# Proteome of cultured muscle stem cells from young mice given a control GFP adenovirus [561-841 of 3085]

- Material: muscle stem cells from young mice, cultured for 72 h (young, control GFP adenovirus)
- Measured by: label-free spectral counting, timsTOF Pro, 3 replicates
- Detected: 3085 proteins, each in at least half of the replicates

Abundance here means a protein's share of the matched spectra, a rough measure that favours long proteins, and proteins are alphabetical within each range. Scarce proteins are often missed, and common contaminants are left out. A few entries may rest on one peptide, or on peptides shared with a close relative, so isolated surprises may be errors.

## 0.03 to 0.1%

| gene | protein name |
| --- | --- |
| Abcf1 | ATP-binding cassette sub-family F member 1 |
| Abracl | Costars family protein ABRACL |
| Acaa2 | 3-ketoacyl-CoA thiolase, mitochondrial |
| Acot9 | Acyl-coenzyme A thioesterase 9, mitochondrial |
| Actl6a | Actin-like protein 6A |
| Adk | Adenosine kinase |
| Adss1 | Adenylosuccinate synthetase isozyme 1 |
| Aif1l | Allograft inflammatory factor 1-like |
| Aimp1 | Aminoacyl tRNA synthase complex-interacting multifunctional protein 1 |
| Aimp2 | Aminoacyl tRNA synthase complex-interacting multifunctional protein 2 |
| Ak1 | Adenylate kinase isoenzyme 1 |
| Ak2 | Adenylate kinase 2, mitochondrial |
| Akr1a1 | Aldo-keto reductase family 1 member A1 |
| Aldh1a1 | Aldehyde dehydrogenase 1A1 |
| Alyref | THO complex subunit 4 |
| Ampd3 | AMP deaminase 3 |
| Anp32e | Acidic leucine-rich nuclear phosphoprotein 32 family member E |
| Anxa11 | Annexin A11 |
| Anxa4 | Annexin A4 |
| Ap1b1 | AP-1 complex subunit beta-1 |
| Ap2a1 | AP-2 complex subunit alpha-1 |
| Arpc2 | Actin-related protein 2/3 complex subunit 2 |
| Arpc3 | Actin-related protein 2/3 complex subunit 3 |
| Atp6v1a | V-type proton ATPase catalytic subunit A |
| Atp6v1b2 | V-type proton ATPase subunit B, brain isoform |
| Atxn10 | Ataxin-10 |
| Baiap2l1 | BAR/IMD domain-containing adapter protein 2-like 1 |
| Bax | Apoptosis regulator BAX |
| Blmh | Bleomycin hydrolase |
| Btf3 | Transcription factor BTF3 |
| Bub3 | Mitotic checkpoint protein BUB3 |
| Bzw1 | eIF5-mimic protein 2 |
| C1qbp | Complement component 1 Q subcomponent-binding protein, mitochondrial |
| C4b | Complement C4-B |
| Capza1 | F-actin-capping protein subunit alpha-1 |
| Capza2 | F-actin-capping protein subunit alpha-2 |
| Casq2 | Calsequestrin-2 |
| Cast | Calpastatin |
| Cbx3 | Chromobox protein homolog 3 |
| Cdc37 | Hsp90 co-chaperone Cdc37 |
| Cfb | Complement factor B |
| Chordc1 | Cysteine and histidine-rich domain-containing protein 1 |
| Cluh | Clustered mitochondria protein homolog |
| Cndp2 | Cytosolic non-specific dipeptidase |
| Col5a1 | Collagen alpha-1(V) chain |
| Copb2 | Coatomer subunit beta' |
| Cope | Coatomer subunit epsilon |
| Cops3 | COP9 signalosome complex subunit 3 |
| Cops7a | COP9 signalosome complex subunit 7a |
| Cox5a | Cytochrome c oxidase subunit 5A, mitochondrial |
| Csde1 | Cold shock domain-containing protein E1 |
| Csnk2a1 | Casein kinase II subunit alpha |
| Cttn | Src substrate cortactin |
| Cul1 | Cullin-1 |
| Cul2 | Cullin-2 |
| Cul3 | Cullin-3 |
| Cul5 | Cullin-5 |
| Cyp51a1 | Lanosterol 14-alpha demethylase |
| Dapk2 | Death-associated protein kinase 2 |
| Dazap1 | DAZ-associated protein 1 |
| Dbn1 | Drebrin |
| Dbnl | Drebrin-like protein |
| Ddost | Dolichyl-diphosphooligosaccharide--protein glycosyltransferase 48 kDa subunit |
| Ddx39b | Spliceosome RNA helicase Ddx39b |
| Dhx29 | ATP-dependent RNA helicase DHX29 |
| Dlst | Dihydrolipoyllysine-residue succinyltransferase component of 2-oxoglutarate dehydrogenase complex, mitochondrial |
| Dnpep | Aspartyl aminopeptidase |
| Dync1i2 | Cytoplasmic dynein 1 intermediate chain 2 |
| Dync1li1 | Cytoplasmic dynein 1 light intermediate chain 1 |
| Dysf | Dysferlin |
| Eea1 | Early endosome antigen 1 |
| Eif1 | Eukaryotic translation initiation factor 1 |
| Eif2a | Eukaryotic translation initiation factor 2A |
| Eif2s2 | Eukaryotic translation initiation factor 2 subunit 2 |
| Eif3f | Eukaryotic translation initiation factor 3 subunit F |
| Eif3g | Eukaryotic translation initiation factor 3 subunit G |
| Eif4a3 | Eukaryotic initiation factor 4A-III |
| Eif4g2 | Eukaryotic translation initiation factor 4 gamma 2 |
| Eloc | Elongin-C |
| Elp1 | Elongator complex protein 1 |
| Enah | Protein enabled homolog |
| Eppk1 | Epiplakin |
| Erh | Enhancer of rudimentary homolog |
| Ezr | Ezrin |
| Fkbp3 | Peptidyl-prolyl cis-trans isomerase FKBP3 |
| Fto | Alpha-ketoglutarate-dependent dioxygenase FTO |
| G3bp2 | Ras GTPase-activating protein-binding protein 2 |
| Gaa | Lysosomal alpha-glucosidase |
| Gfm1 | Elongation factor G, mitochondrial |
| Gfpt1 | Glutamine--fructose-6-phosphate aminotransferase [isomerizing] 1 |
| Glod4 | Glyoxalase domain-containing protein 4 |
| Glud1 | Glutamate dehydrogenase 1, mitochondrial |
| Golga2 | Golgin subfamily A member 2 |
| Got1 | Aspartate aminotransferase, cytoplasmic |
| Gpc1 | Glypican-1 |
| Gps1 | COP9 signalosome complex subunit 1 |
| Gsto1 | Glutathione S-transferase omega-1 |
| H1-5 | Histone H1.5 |
| Hars1 | Histidine--tRNA ligase, cytoplasmic |
| Hdgf | Hepatoma-derived growth factor |
| Hmgn2 | Non-histone chromosomal protein HMG-17 |
| Hnrnph1 | Heterogeneous nuclear ribonucleoprotein H |
| Hsd17b10 | 3-hydroxyacyl-CoA dehydrogenase type-2 |
| Hsd17b4 | Peroxisomal multifunctional enzyme type 2 |
| Hspb2 | Heat shock protein beta-2 |
| Hspg2 | Basement membrane-specific heparan sulfate proteoglycan core protein |
| Huwe1 | E3 ubiquitin-protein ligase HUWE1 |
| Iars2 | Isoleucine--tRNA ligase, mitochondrial |
| Ide | Insulin-degrading enzyme |
| Idh1 | Isocitrate dehydrogenase [NADP] cytoplasmic |
| Jph2 | Junctophilin-2 |
| Klhl31 | Kelch-like protein 31 |
| Kpna3 | Importin subunit alpha-4 |
| Lima1 | LIM domain and actin-binding protein 1 |
| Lmod2 | Leiomodin-2 |
| Lrpap1 | Alpha-2-macroglobulin receptor-associated protein |
| Lrrc59 | Leucine-rich repeat-containing protein 59 |
| Lrrfip1 | Leucine-rich repeat flightless-interacting protein 1 |
| Mapk1 | Mitogen-activated protein kinase 1 |
| Mat2a | S-adenosylmethionine synthase isoform type-2 |
| Mcm2 | DNA replication licensing factor MCM2 |
| Mcts1 | Malignant T-cell-amplified sequence 1 |
| Me1 | NADP-dependent malic enzyme |
| Mtap | S-methyl-5'-thioadenosine phosphorylase |
| Mtdh | Protein LYRIC |
| Mthfd1 | C-1-tetrahydrofolate synthase, cytoplasmic |
| Mthfd2 | Bifunctional methylenetetrahydrofolate dehydrogenase/cyclohydrolase, mitochondrial |
| Naa10 | N-alpha-acetyltransferase 10 |
| Nae1 | NEDD8-activating enzyme E1 regulatory subunit |
| Napa | Alpha-soluble NSF attachment protein |
| Nexn | Nexilin |
| Niban2 | Protein Niban 2 |
| Nrdc | Nardilysin |
| Nup133 | Nuclear pore complex protein Nup133 |
| Nup214 | Nuclear pore complex protein Nup214 |
| Nutf2 | Nuclear transport factor 2 |
| Ola1 | Obg-like ATPase 1 |
| Opa1 | Dynamin-like GTPase OPA1, mitochondrial |
| Oxct1 | Succinyl-CoA:3-ketoacid coenzyme A transferase 1, mitochondrial |
| Pacsin3 | Protein kinase C and casein kinase II substrate protein 3 |
| Pafah1b1 | Platelet-activating factor acetylhydrolase IB subunit beta |
| Parp1 | Poly [ADP-ribose] polymerase 1 |
| Pcbp2 | Poly(rC)-binding protein 2 |
| Pdlim1 | PDZ and LIM domain protein 1 |
| Pdlim5 | PDZ and LIM domain protein 5 |
| Pds5a | Sister chromatid cohesion protein PDS5 homolog A |
| Pfas | Phosphoribosylformylglycinamidine synthase |
| Pfdn5 | Prefoldin subunit 5 |
| Pgm1 | Phosphoglucomutase-1 |
| Phb2 | Prohibitin-2 |
| Picalm | Phosphatidylinositol-binding clathrin assembly protein |
| Pitrm1 | Presequence protease, mitochondrial |
| Plaa | Phospholipase A-2-activating protein |
| Pls3 | Plastin-3 |
| Ppp1ca | Serine/threonine-protein phosphatase PP1-alpha catalytic subunit |
| Ppp1cb | Serine/threonine-protein phosphatase PP1-beta catalytic subunit |
| Ppp2ca | Serine/threonine-protein phosphatase 2A catalytic subunit alpha isoform |
| Ppp5c | Serine/threonine-protein phosphatase 5 |
| Prdx2 | Peroxiredoxin-2 |
| Prkaca | cAMP-dependent protein kinase catalytic subunit alpha |
| Prkcsh | Glucosidase 2 subunit beta |
| Prpf19 | Pre-mRNA-processing factor 19 |
| Prrc1 | Protein PRRC1 |
| Prrc2b | Protein PRRC2B |
| Psat1 | Phosphoserine aminotransferase |
| Psip1 | PC4 and SFRS1-interacting protein |
| Psma2 | Proteasome subunit alpha type-2 |
| Psma6 | Proteasome subunit alpha type-6 |
| Psmb3 | Proteasome subunit beta type-3 |
| Psmd13 | 26S proteasome non-ATPase regulatory subunit 13 |
| Psmd5 | 26S proteasome non-ATPase regulatory subunit 5 |
| Psmd7 | 26S proteasome non-ATPase regulatory subunit 7 |
| Psme1 | Proteasome activator complex subunit 1 |
| Psme3 | Proteasome activator complex subunit 3 |
| Ptma | Prothymosin alpha |
| Puf60 | Poly(U)-binding-splicing factor PUF60 |
| Pycr2 | Pyrroline-5-carboxylate reductase 2 |
| Pygm | Glycogen phosphorylase, muscle form |
| Rack1 | Small ribosomal subunit protein RACK1 |
| Rangap1 | Ran GTPase-activating protein 1 |
| Rars1 | Arginine--tRNA ligase, cytoplasmic |
| Rbbp4 | Histone-binding protein RBBP4 |
| Rbm28 | RNA-binding protein 28 |
| Rcn2 | Reticulocalbin-2 |
| Rnf213 | E3 ubiquitin-protein ligase RNF213 |
| Rnh1 | Ribonuclease inhibitor |
| Rpl10 | Large ribosomal subunit protein uL16 |
| Rpl11 | Large ribosomal subunit protein uL5 |
| Rpl15 | Large ribosomal subunit protein eL15 |
| Rpl7a | Large ribosomal subunit protein eL8 |
| Rpl9 | Large ribosomal subunit protein uL6 |
| Rps10 | Small ribosomal subunit protein eS10 |
| Rps14 | Small ribosomal subunit protein uS11 |
| Rps15a | Small ribosomal subunit protein uS8 |
| Rps18 | Small ribosomal subunit protein uS13 |
| Rps20 | Small ribosomal subunit protein uS10 |
| Rps5 | Small ribosomal subunit protein uS7 |
| Rps6 | Small ribosomal subunit protein eS6 |
| Rps8 | Small ribosomal subunit protein eS8 |
| Rrs1 | Ribosome biogenesis regulatory protein homolog |
| Rsl1d1 | Ribosomal L1 domain-containing protein 1 |
| Rsu1 | Ras suppressor protein 1 |
| Sae1 | SUMO-activating enzyme subunit 1 |
| Sart1 | U4/U6.U5 tri-snRNP-associated protein 1 |
| Sec23b | Protein transport protein Sec23B |
| Sf1 | Splicing factor 1 |
| Sf3a3 | Splicing factor 3A subunit 3 |
| Sf3b4 | Splicing factor 3B subunit 4 |
| Slc25a5 | ADP/ATP translocase 2 |
| Smc4 | Structural maintenance of chromosomes protein 4 |
| Sntb1 | Beta-1-syntrophin |
| Srp54 | Signal recognition particle subunit SRP54 |
| Srp68 | Signal recognition particle subunit SRP68 |
| Srsf3 | Serine/arginine-rich splicing factor 3 |
| Ssb | Lupus La protein homolog |
| Ssr4 | Translocon-associated protein subunit delta |
| Stoml2 | Stomatin-like protein 2, mitochondrial |
| Strn3 | Striatin-3 |
| Stt3a | Dolichyl-diphosphooligosaccharide--protein glycosyltransferase subunit STT3A |
| Supt16h | FACT complex subunit SPT16 |
| Supt5h | Transcription elongation factor SPT5 |
| Taldo1 | Transaldolase |
| Tcof1 | Treacle protein |
| Thbs1 | Thrombospondin-1 |
| Tiprl | TIP41-like protein |
| Tkt | Transketolase |
| Tmed10 | Transmembrane emp24 domain-containing protein 10 |
| Tmem43 | Transmembrane protein 43 |
| Tnnt1 | Troponin T, slow skeletal muscle |
| Trim25 | E3 ubiquitin/ISG15 ligase TRIM25 |
| Tsr1 | Pre-rRNA-processing protein TSR1 homolog |
| Txndc5 | Thioredoxin domain-containing protein 5 |
| Uba2 | SUMO-activating enzyme subunit 2 |
| Ubap2 | Ubiquitin-associated protein 2 |
| Ubb/Ubc/Rps27a/… | Polyubiquitin-B |
| Ube2v1 | Ubiquitin-conjugating enzyme E2 variant 1 |
| Ubqln1 | Ubiquilin-1 |
| Ubtf | Nucleolar transcription factor 1 |
| Uqcrfs1 | Cytochrome b-c1 complex subunit Rieske, mitochondrial |
| Usp14 | Ubiquitin carboxyl-terminal hydrolase 14 |
| Usp15 | Ubiquitin carboxyl-terminal hydrolase 15 |
| Usp7 | Ubiquitin carboxyl-terminal hydrolase 7 |
| Utp3 | Something about silencing protein 10 |
| Vasp | Vasodilator-stimulated phosphoprotein |
| Vdac2 | Non-selective voltage-gated ion channel VDAC2 |
| Vps35 | Vacuolar protein sorting-associated protein 35 |
| Yars1 | Tyrosine--tRNA ligase, cytoplasmic |
| Ybx3 | Y-box-binding protein 3 |
| Yme1l1 | ATP-dependent zinc metalloprotease YME1L1 |

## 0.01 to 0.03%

| symbol | protein name |
| --- | --- |
| Atxn2l | Ataxin-2-like protein |
| Clint1 | Clathrin interactor 1 |
| Coro1c | Coronin-1C |
| Dbt | Lipoamide acyltransferase component of branched-chain alpha-keto acid dehydrogenase complex, mitochondrial |
| Dlgap4 | Disks large-associated protein 4 |
| E0CYV9 | Uncharacterized protein C4orf54 homolog |
| Eps15l1 | Epidermal growth factor receptor substrate 15-like 1 |
| Fus | RNA-binding protein FUS |
| G6pdx | Glucose-6-phosphate 1-dehydrogenase X |
| Grpel1 | GrpE protein homolog 1, mitochondrial |
| H2az1/H2az2 | Histone H2A.Z |
| Hp1bp3 | Heterochromatin protein 1-binding protein 3 |
| Kpna2 | Importin subunit alpha-1 |
| Larp4 | La-related protein 4 |
| Manf | Mesencephalic astrocyte-derived neurotrophic factor |
| Me2 | NAD-dependent malic enzyme, mitochondrial |
| Nampt | Nicotinamide phosphoribosyltransferase |
| Nsdhl | Sterol-4-alpha-carboxylate 3-dehydrogenase, decarboxylating |
| Nup188 | Nucleoporin NUP188 |
| Ogt | UDP-N-acetylglucosamine--peptide N-acetylglucosaminyltransferase 110 kDa subunit |
| Pafah1b2 | Platelet-activating factor acetylhydrolase IB subunit alpha2 |
| Rps13 | Small ribosomal subunit protein uS15 |
| Rps24 | Small ribosomal subunit protein eS24 |
| Rps6ka3 | Ribosomal protein S6 kinase alpha-3 |
| Rps9 | Small ribosomal subunit protein uS4 |
| Sacm1l | Phosphatidylinositol-3-phosphatase SAC1 |
| Sar1b | Small COPII coat GTPase SAR1B |
| Sf3a2 | Splicing factor 3A subunit 2 |
| Timm44 | Mitochondrial import inner membrane translocase subunit TIM44 |
| Timm50 | Mitochondrial import inner membrane translocase subunit TIM50 |
| Tubb3 | Tubulin beta-3 chain |
| U2surp | U2 snRNP-associated SURP motif-containing protein |